FBXO7 F-box protein 7 in Equus caballus

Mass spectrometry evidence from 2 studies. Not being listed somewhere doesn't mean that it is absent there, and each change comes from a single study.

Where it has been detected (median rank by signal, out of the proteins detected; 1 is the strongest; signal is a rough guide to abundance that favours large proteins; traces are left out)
articular cartilage: no. 1700 of 3000 (1 study)
superficial digital flexor tendon: no. 2200 of 4600 (1 study)
deep digital flexor tendon: no. 2300 of 3900 (1 study)

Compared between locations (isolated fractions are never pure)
Equus caballus; superficial digital flexor tendon vs common digital extensor tendon: 1.7-fold higher (n=19)